Title: BT_1287 – DUF4840 domain-containing protein, Bacteroides thetaiotaomicron [Q8A887]

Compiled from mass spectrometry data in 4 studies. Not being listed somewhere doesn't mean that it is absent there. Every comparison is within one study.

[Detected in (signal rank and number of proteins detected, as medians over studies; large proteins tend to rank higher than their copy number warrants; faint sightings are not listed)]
  cultured cells  #820 of 1500 (1 study)

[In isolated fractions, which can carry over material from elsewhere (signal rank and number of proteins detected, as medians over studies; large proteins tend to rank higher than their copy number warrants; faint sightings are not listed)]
  cultured cells, outer membrane vesicles  #230 of 760 (1 study)

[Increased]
  Bacteroides thetaiotaomicron VPI-5482 cultures in minimal medium; mucin vs glucose as sole carbon source: quantified only in Mucin (n=3)
  whole cells of Bacteroides thetaiotaomicron VPI-5482; BT1221 (G6PDH) deletion vs wild type: 1.8x (n=6)
  whole cells of Bacteroides thetaiotaomicron VPI-5482; rokA (glucokinase) deletion vs wild type: 5.5x (n=5)

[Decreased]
  outer membrane vesicles from cultures of Bacteroides thetaiotaomicron VPI-5482; glucose-6-phosphate dehydrogenase (BT1221) deletion vs wild type: 1.8x (n=5)